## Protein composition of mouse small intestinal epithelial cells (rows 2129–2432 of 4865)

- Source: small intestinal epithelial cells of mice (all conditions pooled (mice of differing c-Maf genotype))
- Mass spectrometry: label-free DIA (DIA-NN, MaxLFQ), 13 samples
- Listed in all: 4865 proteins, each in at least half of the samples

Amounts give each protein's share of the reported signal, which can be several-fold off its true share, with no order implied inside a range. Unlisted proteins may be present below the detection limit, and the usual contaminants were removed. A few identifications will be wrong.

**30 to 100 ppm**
gene_name	description
Abcb8	Mitochondrial potassium channel ATP-binding subunit
Abcc3	ATP-binding cassette sub-family C member 3
Abcd4	Lysosomal cobalamin transporter ABCD4
Abhd3	Phospholipase ABHD3
Abraxas2	BRISC complex subunit Abraxas 2
Acad10	Acyl-CoA dehydrogenase family member 10
Acad12	Acyl-Coenzyme A dehydrogenase family, member 12
Acy1	Aminoacylase-1
Acy3	N-acyl-aromatic-L-amino acid amidohydrolase (carboxylate-forming)
Afg2a	ATPase family gene 2 protein homolog A
Afg3l1	Mitochondrial inner membrane m-AAA protease component AFG3L1
Akap1	A-kinase anchor protein 1, mitochondrial
Akap13	A-kinase anchor protein 13
Alcam	CD166 antigen
Aldh4a1	Delta-1-pyrroline-5-carboxylate dehydrogenase, mitochondrial
Aldh7a1	Alpha-aminoadipic semialdehyde dehydrogenase
Ank3	Ankyrin-3
Ankrd17	Ankyrin repeat domain-containing protein 17
Ano10	Anoctamin-10
Anxa5	Annexin A5
Ap1g1	AP-1 complex subunit gamma-1
Ap1g2	AP-1 complex subunit gamma-like 2
Aqp1	Aquaporin-1
Aqr	RNA helicase aquarius
Arid1a	AT-rich interactive domain-containing protein 1A
As3mt	Arsenite methyltransferase
Ash2l	Set1/Ash2 histone methyltransferase complex subunit ASH2
Atl3	Atlastin-3
Atp1b3	Sodium/potassium-transporting ATPase subunit beta-3
Atp9a	Probable phospholipid-transporting ATPase IIA
Bcas1	Breast carcinoma-amplified sequence 1 homolog
Bckdk	Branched-chain alpha-ketoacid dehydrogenase kinase
Bcs1l	Mitochondrial chaperone BCS1
Bhmt	Betaine--homocysteine S-methyltransferase 1
Bnip1	Vesicle transport protein SEC20
Bop1	Ribosome biogenesis protein BOP1
Btf3	Transcription factor BTF3
C3	Complement C3
Cab39	Calcium-binding protein 39
Cacybp	Calcyclin-binding protein
Cad	Multifunctional protein CAD
Cask	Peripheral plasma membrane protein CASK
Cbx5	Chromobox protein homolog 5
Ccdc134	Coiled-coil domain-containing protein 134
Ccl6	C-C motif chemokine 6
Cd44	CD44 antigen
Cdk1	Cyclin-dependent kinase 1
Cdk5rap3	CDK5 regulatory subunit-associated protein 3
Cherp	Calcium homeostasis endoplasmic reticulum protein
Chmp2a	Charged multivesicular body protein 2a
Chmp5	Charged multivesicular body protein 5
Chmp6	Charged multivesicular body protein 6
Chst4	Carbohydrate sulfotransferase 4
Ckap4	Cytoskeleton-associated protein 4
Ckap5	Cytoskeleton-associated protein 5
Cltb	Clathrin light chain B
Cnn3	Calponin-3
Cnpy3	Protein canopy homolog 3
Coa3	Cytochrome c oxidase assembly factor 3 homolog, mitochondrial
Cops4	COP9 signalosome complex subunit 4
Cox15	Heme A synthase COX15
Cox7c	Cytochrome c oxidase subunit 7C, mitochondrial
Cpox	Oxygen-dependent coproporphyrinogen-III oxidase, mitochondrial
Cpq	Carboxypeptidase Q
Crk	Adapter molecule crk
Csde1	Cold shock domain-containing protein E1
Cyb5r1	NADH-cytochrome b5 reductase 1
Cyp20a1	Cytochrome P450 20A1
Cyp2j6	Cytochrome P450 2J6
Cyp3a11	Cytochrome P450 3A11
Cyp3a25	Cytochrome P450 3A25
Dab1	Disabled homolog 1
Dars2	Aspartate--tRNA ligase, mitochondrial
Dcakd	Dephospho-CoA kinase domain-containing protein
Dcxr	L-xylulose reductase
Ddt	D-dopachrome decarboxylase
Ddx18	ATP-dependent RNA helicase DDX18
Ddx42	ATP-dependent RNA helicase DDX42
Ddx56	Probable ATP-dependent RNA helicase DDX56
Dmap1	DNA methyltransferase 1-associated protein 1
Dnajc1	DnaJ homolog subfamily C member 1
Dnajc19	Mitochondrial import inner membrane translocase subunit TIM14
Dnmt1	DNA (cytosine-5)-methyltransferase 1
Dock11	Dedicator of cytokinesis protein 11
Dpf2	Zinc finger protein ubi-d4
Dpp7	Dipeptidyl peptidase 2
Dpyd	Dihydropyrimidine dehydrogenase [NADP(+)]
Dync1i2	Cytoplasmic dynein 1 intermediate chain 2
Echdc1	Ethylmalonyl-CoA decarboxylase
Efl1	Elongation factor-like GTPase 1
Eif2ak3	Eukaryotic translation initiation factor 2-alpha kinase 3
Eif3j1/Eif3j2	Eukaryotic translation initiation factor 3 subunit J-A
Eif4e	Eukaryotic translation initiation factor 4E
Elob	Elongin-B
Eloc	Elongin-C
Emc10	ER membrane protein complex subunit 10
Engase	Cytosolic endo-beta-N-acetylglucosaminidase
Erbin	Erbin
Esrp1	Epithelial splicing regulatory protein 1
Exog	Nuclease EXOG, mitochondrial
Fam3a	Protein FAM3A
Fam83e	Protein FAM83E
Fam98b	Protein FAM98B
Fam98c	Family with sequence similarity 98, member C
Farp2	FERM, ARHGEF and pleckstrin domain-containing protein 2
Farsa	Phenylalanine--tRNA ligase alpha subunit
Frg1	Protein FRG1
Gadd45gip1	Large ribosomal subunit protein mL64
Galk1	Galactokinase
Galnt2	Polypeptide N-acetylgalactosaminyltransferase 2
Galnt4	Polypeptide N-acetylgalactosaminyltransferase 4
Gfm2	Ribosome-releasing factor 2, mitochondrial
Glipr2	Golgi-associated plant pathogenesis-related protein 1
Glrx	Glutaredoxin-1
Gne	Bifunctional UDP-N-acetylglucosamine 2-epimerase/N-acetylmannosamine kinase
Gsta4	Glutathione S-transferase A4
Gtf2f2	General transcription factor IIF subunit 2
Gtf2i	General transcription factor II-I
Gtpbp1	GTP-binding protein 1
Hagh	Hydroxyacylglutathione hydrolase, mitochondrial
Hdac1	Histone deacetylase 1
Hibch	3-hydroxyisobutyryl-CoA hydrolase, mitochondrial
Hk1	Hexokinase-1
Hmgn5	High mobility group nucleosome-binding domain-containing protein 5
Hnf4g	Hepatocyte nuclear factor 4-gamma
Hsd17b7	3-keto-steroid reductase/17-beta-hydroxysteroid dehydrogenase 7
Hspa4l	Heat shock 70 kDa protein 4L
Ifit1	Antiviral innate immune response effector IFIT1
Igkv6-15	Immunoglobulin kappa variable 6-15
Kif13b	Kinesin family member 13B
Ldah	Lipid droplet-associated hydrolase
Lemd3	Inner nuclear membrane protein Man1
Lig1	DNA ligase 1
Lrrc1	Leucine-rich repeat-containing protein 1
Lsm3	U6 snRNA-associated Sm-like protein LSm3
Lsm6	U6 snRNA-associated Sm-like protein LSm6
Luc7l	Putative RNA-binding protein Luc7-like 1
Luc7l3	Luc7-like protein 3
Ly75	Lymphocyte antigen 75
Lypla1	Acyl-protein thioesterase 1
Malrd1	MAM and LDL-receptor class A domain-containing protein 1
Map2k2	Dual specificity mitogen-activated protein kinase kinase 2
Map2k4	Dual specificity mitogen-activated protein kinase kinase 4
Mark2	Serine/threonine-protein kinase MARK2
Mars2	Methionine--tRNA ligase, mitochondrial
Mat2b	Methionine adenosyltransferase 2 subunit beta
Mcm4	DNA replication licensing factor MCM4
Metap1	Methionine aminopeptidase 1
Mfn2	Mitofusin-2
Mfsd10	Major facilitator superfamily domain-containing protein 10
Mgat3	Beta-1,4-mannosyl-glycoprotein 4-beta-N-acetylglucosaminyltransferase
Mmaa	Methylmalonic aciduria type A homolog, mitochondrial
Mob4	MOB-like protein phocein
Mrpl1	Large ribosomal subunit protein uL1m
Mrpl16	Large ribosomal subunit protein uL16m
Mrpl17	Large ribosomal subunit protein bL17m
Mrpl18	Large ribosomal subunit protein uL18m
Mrpl41	Large ribosomal subunit protein mL41
Mrps12	Small ribosomal subunit protein uS12m
Mrps16	Small ribosomal subunit protein bS16m
Mrps18b	Small ribosomal subunit protein mS40
Mrps24	Small ribosomal subunit protein uS3m
Msh6	DNA mismatch repair protein Msh6
Mst1r	Macrophage-stimulating protein receptor
Mtap	S-methyl-5'-thioadenosine phosphorylase
Mtfp1	Mitochondrial fission process protein 1
Mtnd1	NADH-ubiquinone oxidoreductase chain 1
Mtx2	Metaxin-2
Myof	Myoferlin
Naprt	Nicotinate phosphoribosyltransferase
Naxd	ATP-dependent (S)-NAD(P)H-hydrate dehydratase
Nck2	Cytoplasmic protein NCK2
Ncoa5	Nuclear receptor coactivator 5
Ndufaf4	NADH dehydrogenase [ubiquinone] 1 alpha subcomplex assembly factor 4
Ndufaf7	Protein arginine methyltransferase NDUFAF7, mitochondrial
Nhp2	H/ACA ribonucleoprotein complex subunit 2
Nit2	Omega-amidase NIT2
Nln	Neurolysin, mitochondrial
Nmes1	Normal mucosa of esophagus-specific gene 1 protein
Nmral1	NmrA-like family domain-containing protein 1
Nploc4	Nuclear protein localization protein 4 homolog
Nup107	Nuclear pore complex protein Nup107
Nup35	Nucleoporin NUP35
Nup88	Nuclear pore complex protein Nup88
Nxf1	Nuclear RNA export factor 1
Odr4	Protein odr-4 homolog
Osbp	Oxysterol-binding protein 1
Osbpl7	Oxysterol-binding protein
Pafah1b3	Platelet-activating factor acetylhydrolase IB subunit alpha1
Pak1ip1	p21-activated protein kinase-interacting protein 1
Pals1	Protein PALS1
Parp14	Protein mono-ADP-ribosyltransferase PARP14
Pawr	PRKC apoptosis WT1 regulator protein
Pbld2	Phenazine biosynthesis-like domain-containing protein 2
Pbrm1	Protein polybromo-1
Pcdh1	Protocadherin 1
Pdf	Peptide deformylase, mitochondrial
Pds5a	Sister chromatid cohesion protein PDS5 homolog A
Pdxk	Pyridoxal kinase
Pgs1	CDP-diacylglycerol--glycerol-3-phosphate 3-phosphatidyltransferase, mitochondrial
Phyh	Phytanoyl-CoA dioxygenase, peroxisomal
Pigk	GPI-anchor transamidase
Pisd	Phosphatidylserine decarboxylase proenzyme, mitochondrial
Pla2g12b	Group XIIB secretory phospholipase A2-like protein
Plekha5	Pleckstrin homology domain-containing, family A member 5
Plekha7	Pleckstrin homology domain-containing family A member 7
Pnpla6	Patatin-like phospholipase domain-containing protein 6
Ppig	Peptidyl-prolyl cis-trans isomerase G
Ppp3cb/Ppp3ca	Serine/threonine-protein phosphatase 2B catalytic subunit beta isoform
Ppt1	Palmitoyl-protein thioesterase 1
Praf2	PRA1 family protein 2
Prp4k	Serine/threonine-protein kinase PRP4 homolog
Prpf3	U4/U6 small nuclear ribonucleoprotein Prp3
Psmb7	Proteasome subunit beta type-7
Psmc6	26S proteasome regulatory subunit 10B
Pspc1	Paraspeckle component 1
Ptp4a2/Ptp4a1	Protein tyrosine phosphatase type IVA 2
Ptpmt1	Phosphatidylglycerophosphatase and protein-tyrosine phosphatase 1
Ptrh2	Peptidyl-tRNA hydrolase 2, mitochondrial
Pttg1ip	Pituitary tumor-transforming gene 1 protein-interacting protein
Pygb	Glycogen phosphorylase, brain form
Qsox1	Sulfhydryl oxidase 1
Rab19	Ras-related protein Rab-19
Rab27a	Ras-related protein Rab-27A
Rab3gap1	Rab3 GTPase-activating protein catalytic subunit
Rae1	mRNA export factor
Ranbp3	Ran-binding protein 3
Rap1gds1	Rap1 GTPase-GDP dissociation stimulator 1
Rap2c	Ras-related protein Rap-2c
Rars2	Probable arginine--tRNA ligase, mitochondrial
Rcn2	Reticulocalbin-2
Rcor1	REST corepressor 1
Romo1	Reactive oxygen species modulator 1
Rprd1b	Regulation of nuclear pre-mRNA domain-containing protein 1B
Rraga	Ras-related GTP-binding protein A
Rrm1	Ribonucleoside-diphosphate reductase large subunit
Rrp1	Ribosomal RNA processing protein 1 homolog A
Rusf1	RUS family member 1
Safb2	Scaffold attachment factor B2
Sbds	Ribosome maturation protein SBDS
Scarb2	Lysosome membrane protein 2
Scfd2	Sec1 family domain-containing protein 2
Scrib	Protein scribble homolog
Scrn2	Secernin-2
Sdf2	Stromal cell-derived factor 2
Sec14l2	SEC14-like protein 2
Selenof	Selenoprotein F
Selenot	Thioredoxin reductase-like selenoprotein T
Sema4b	Semaphorin-4B
Septin9	Septin-9
Sipa1l3	Signal-induced proliferation-associated 1-like protein 3
Slc17a5	Sialin
Slc1a5	Neutral amino acid transporter B(0)
Slc29a1	Equilibrative nucleoside transporter 1
Slc35b2	Adenosine 3'-phospho 5'-phosphosulfate transporter 1
Slc35c1	GDP-fucose transporter 1
Slc5a4b	Solute carrier family 5 member 4B
Slirp	SRA stem-loop-interacting RNA-binding protein, mitochondrial
Slmap	Sarcolemmal membrane-associated protein
Smarcd2	SWI/SNF-related matrix-associated actin-dependent regulator of chromatin subfamily D member 2
Smdt1	Essential MCU regulator, mitochondrial
Smpdl3a	Cyclic GMP-AMP phosphodiesterase SMPDL3A
Smpdl3b	Acid sphingomyelinase-like phosphodiesterase 3b
Spg7	Mitochondrial inner membrane m-AAA protease component paraplegin
Spint1	Kunitz-type protease inhibitor 1
Srp72	Signal recognition particle subunit SRP72
Stk24	Serine/threonine-protein kinase 24
Strn	Striatin
Stx17	Syntaxin-17
Stxbp3	Syntaxin-binding protein 3
Styk1	Tyrosine-protein kinase STYK1
Supt5h	Transcription elongation factor SPT5
Sytl2	Synaptotagmin-like protein 2
Tamm41	Phosphatidate cytidylyltransferase, mitochondrial
Tcof1	Treacle protein
Tex264	Testis-expressed protein 264 homolog
Thoc1	THO complex subunit 1
Tial1	Nucleolysin TIAR
Timm22	Mitochondrial import inner membrane translocase subunit Tim22
Tln1	Talin-1
Tmem120a	Transmembrane protein 120A
Tmem43	Transmembrane protein 43
Tmem97	Sigma intracellular receptor 2
Tmlhe	Trimethyllysine dioxygenase, mitochondrial
Tmod3	Tropomodulin-3
Tmppe	Transmembrane protein with metallophosphoesterase domain
Tmprss4	Transmembrane protease serine 4
Trip10	Cdc42-interacting protein 4
Trnt1	CCA tRNA nucleotidyltransferase 1, mitochondrial
Tspan13	Tetraspanin-13
Txlna	Alpha-taxilin
Txnrd2	Thioredoxin reductase 2, mitochondrial
Ube2j1	Ubiquitin-conjugating enzyme E2 J1
Ufd1	Ubiquitin recognition factor in ER-associated degradation protein 1
Uso1	General vesicular transport factor p115
Usp9x	Ubiquitin carboxyl-terminal hydrolase 9X
Utp18	U3 small nucleolar RNA-associated protein 18 homolog
Vcpip1	Deubiquitinating protein VCPIP1
Wasf2	Actin-binding protein WASF2
Wdr48	WD repeat-containing protein 48
Wdr77	Methylosome protein WDR77
Xpo1	Exportin-1
Xrn2	5'-3' exoribonuclease 2
Ykt6	Synaptobrevin homolog YKT6